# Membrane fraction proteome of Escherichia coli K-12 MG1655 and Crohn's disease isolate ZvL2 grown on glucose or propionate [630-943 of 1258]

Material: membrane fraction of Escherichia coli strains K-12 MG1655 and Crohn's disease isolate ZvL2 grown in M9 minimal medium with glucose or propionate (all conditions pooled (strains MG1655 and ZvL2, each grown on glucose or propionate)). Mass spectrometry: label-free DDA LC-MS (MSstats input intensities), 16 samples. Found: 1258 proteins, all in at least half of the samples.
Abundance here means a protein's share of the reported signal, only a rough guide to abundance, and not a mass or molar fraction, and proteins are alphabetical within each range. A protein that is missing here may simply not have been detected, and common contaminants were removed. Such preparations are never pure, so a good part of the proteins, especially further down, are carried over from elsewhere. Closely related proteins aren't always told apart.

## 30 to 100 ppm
  accC
  agp — usual location: periplasm
  alaA — usual location: cytoplasm
  apaG
  asnS — usual location: cytoplasm
  basS — usual location: cell inner membrane
  bcp
  bcsB — usual location: cell inner membrane
  bcsC
  bioD1 — usual location: cytoplasm
  btsS — usual location: cell inner membrane
  cbpA — usual location: cytoplasm and nucleoid
  chaA — usual location: cell inner membrane
  cheZ — usual location: cytoplasm
  clpA
  clsB — usual location: cell membrane
  clsC
  corC
  cpoB — usual location: periplasm
  crl — usual location: cytoplasm
  cspC — usual location: cytoplasm
  cspE — usual location: cytoplasm
  csrA — usual location: cytoplasm
  cusS — usual location: cell inner membrane
  cysN
  dapA — usual location: cytoplasm
  dauA — usual location: cell inner membrane
  dedA — usual location: cell inner membrane
  degQ — usual location: periplasm
  dkgA — usual location: cytoplasm
  dnaC
  dosC
  dppC — usual location: cell inner membrane
  dppF — usual location: cell inner membrane
  dxs
  efeO — usual location: periplasm
  efp — usual location: cytoplasm
  elyC — usual location: cell inner membrane
  engB
  evgS — usual location: cell inner membrane
  fabA — usual location: cytoplasm
  fabH — usual location: cytoplasm
  fabR — usual location: cytoplasm
  fadH
  fbaA
  fdhE — usual location: cytoplasm
  fepB — usual location: periplasm
  fepD — usual location: cell inner membrane
  frdC — usual location: cell inner membrane
  fre
  frsA
  ftsY — usual location: cell inner membrane and cytoplasm
  fumD
  gabT
  galP — usual location: cell inner membrane
  gdhA
  ghxP — usual location: cell inner membrane
  glcC
  glgB
  glgP
  glmU — usual location: cytoplasm
  glnD
  glpT — usual location: cell inner membrane
  glpX — usual location: cytoplasm
  gltD
  gltI — usual location: periplasm
  gltK — usual location: cell inner membrane
  gnd
  groES — usual location: cytoplasm
  grxB
  gsiD — usual location: cell inner membrane
  guaA
  guaB
  hcxB
  hdeB — usual location: periplasm
  hemD
  hemH — usual location: cytoplasm
  hemL — usual location: cytoplasm
  hisH — usual location: cytoplasm
  hisQ — usual location: cell inner membrane
  hprS — usual location: cell inner membrane
  htpG — usual location: cytoplasm and cell inner membrane
  ilvG
  infA — usual location: cytoplasm
  katG
  kup — usual location: cell inner membrane
  lapA — usual location: cell inner membrane
  leuS — usual location: cytoplasm
  lgt — usual location: cell inner membrane
  lolE — usual location: cell inner membrane
  lptA — usual location: periplasm
  lpxK
  lsrA — usual location: cell inner membrane
  luxS
  macB — usual location: cell inner membrane
  maeB
  malF — usual location: cell inner membrane
  malP
  mdoG — usual location: periplasm
  menA — usual location: cell inner membrane
  metI — usual location: cell inner membrane
  metL
  mglB — usual location: periplasm
  mhpR
  mlaB — usual location: cytoplasm
  mltC — usual location: cell outer membrane
  mmuM
  modB — usual location: cell inner membrane
  modF — usual location: cell inner membrane
  mrdA — usual location: cell inner membrane
  mrp
  mtfA — usual location: cytoplasm
  murJ — usual location: cell inner membrane
  narX — usual location: cell inner membrane
  narZ — usual location: cell membrane
  ndk — usual location: cytoplasm
  nfuA
  nhaA — usual location: cell inner membrane
  nrdR
  nudC
  nuoK — usual location: cell inner membrane
  nuoM — usual location: cell inner membrane
  nupG — usual location: cell inner membrane
  nusA — usual location: cytoplasm
  nusB
  obgE — usual location: cytoplasm
  oppB — usual location: cell inner membrane
  oppC — usual location: cell inner membrane
  osmB — usual location: cell membrane
  osmC — usual location: cytoplasm
  osmY — usual location: periplasm
  parC — usual location: cell membrane
  pcm — usual location: cytoplasm
  pcnB — usual location: cytoplasm and cell inner membrane
  pdeA — usual location: cell membrane
  pdeC — usual location: cell inner membrane
  pepT — usual location: cytoplasm
  perM — usual location: cell membrane
  pfkB
  pflA — usual location: cytoplasm
  pheA — usual location: cytoplasm
  phoP — usual location: cytoplasm
  plsX — usual location: cytoplasm
  poxB — usual location: cell inner membrane
  ppiC — usual location: cytoplasm
  ppk — usual location: cell membrane
  ppsR
  pqqU — usual location: cell outer membrane
  prfB — usual location: cytoplasm
  proB — usual location: cytoplasm
  proQ — usual location: cytoplasm
  proY — usual location: cell inner membrane
  ptsP — usual location: cytoplasm
  purB
  purR
  pxpB
  pxpC
  pykA
  qorA
  rbfA — usual location: cytoplasm
  rbsB — usual location: periplasm
  relA
  rimJ — usual location: cytoplasm
  rlmB — usual location: cytoplasm
  rlmE — usual location: cytoplasm
  rlmL — usual location: cytoplasm
  rlmM — usual location: cytoplasm
  rnc — usual location: cytoplasm
  rob
  rpmD
  rraB — usual location: cytoplasm
  rseA — usual location: cell inner membrane
  rseB — usual location: periplasm
  rssB
  rstA — usual location: cytoplasm
  rstB — usual location: cell inner membrane
  rsxG — usual location: cell inner membrane
  ruvB — usual location: cytoplasm
  sanA — usual location: cell inner membrane
  sapF — usual location: cell inner membrane
  sbmA — usual location: cell inner membrane
  secB — usual location: cytoplasm
  selB — usual location: cytoplasm
  seqA — usual location: cytoplasm
  sgcC — usual location: cell inner membrane
  smpB — usual location: cytoplasm
  sthA — usual location: cytoplasm
  suhB — usual location: cytoplasm
  talB — usual location: cytoplasm
  tehB — usual location: cytoplasm
  thiQ — usual location: cell inner membrane
  thrB — usual location: cytoplasm
  thrS — usual location: cytoplasm
  tolA — usual location: cell inner membrane
  trpB
  trpS — usual location: cytoplasm
  tyrB — usual location: cytoplasm
  tyrS — usual location: cytoplasm
  udk — usual location: cytoplasm
  upp
  uppP — usual location: cell inner membrane
  uvrY — usual location: cytoplasm
  waaG — usual location: cell inner membrane
  waaQ
  waaU
  waaY
  wbbJ
  wecG
  yahK
  yajQ
  ybeD
  ybgI
  ybhF
  ybhP
  ybhR — usual location: cell inner membrane
  ycaP — usual location: cell membrane
  ycbZ
  ycfL
  yciC — usual location: cell inner membrane
  yciK
  yciT
  ydcI
  yebC — usual location: cytoplasm
  yeeA — usual location: cell inner membrane
  yeeZ
  yehX
  yfdH — usual location: cell inner membrane
  yfeX — usual location: cytoplasm
  yfiF
  yfjD — usual location: cell inner membrane
  yggE
  ygiW — usual location: periplasm
  yhdV — usual location: cell membrane
  yhfK — usual location: cell membrane
  yhgF
  yiaD — usual location: cell inner membrane and cell outer membrane
  yigI — usual location: cytoplasm
  yihI
  yjcE — usual location: cell inner membrane
  ymdB
  ynaI — usual location: cell inner membrane
  yniA
  yniB — usual location: cell membrane
  yoaF
  yojI — usual location: cell inner membrane

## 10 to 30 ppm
  alaS — usual location: cytoplasm
  argE — usual location: cytoplasm
  argP
  aspS — usual location: cytoplasm
  bolA
  btuR — usual location: cytoplasm
  ccmE — usual location: cell inner membrane
  coaBC
  csgG — usual location: cell membrane
  csiE
  cysJ
  dtpB — usual location: cell inner membrane
  era — usual location: cytoplasm and cell inner membrane
  erfK — usual location: periplasm
  feoB — usual location: cell inner membrane
  fhuD — usual location: periplasm
  fruB — usual location: cytoplasm
  glcA — usual location: cell inner membrane
  glmM
  glnL — usual location: cytoplasm
  glpK
  glrK — usual location: cell inner membrane
  gstB
  guaC
  hisB — usual location: cytoplasm
  kch — usual location: cell inner membrane
  lipA — usual location: cytoplasm
  lysS — usual location: cytoplasm
  metAS — usual location: cytoplasm
  minC
  minE
  murA — usual location: cytoplasm
  murI
  otsB
  pckA — usual location: cytoplasm
  pgsA — usual location: cell inner membrane
  phoU — usual location: cytoplasm
  pldA — usual location: cell outer membrane
  ppiB — usual location: cytoplasm
  proS — usual location: cytoplasm
  proXp-y — usual location: cytoplasm
  pspB — usual location: cell inner membrane
  purU
  rlmH — usual location: cytoplasm
  rsmC — usual location: cytoplasm
  sapC — usual location: cell inner membrane
  smrB
  sodA
  spoT — usual location: cytoplasm
  sspA
  tcyJ — usual location: periplasm
  trmJ — usual location: cytoplasm
  tsaD — usual location: cytoplasm
  tus — usual location: cytoplasm
  uacR
  ubiC — usual location: cytoplasm
  usg
  uvrC — usual location: cytoplasm
  waaF
  ybiS — usual location: periplasm
  ycgB
  ydfG
  ydjA
  ygdG
  ygjR
  yiiQ
  yjaH
  yoaE — usual location: cell inner membrane
  yqjI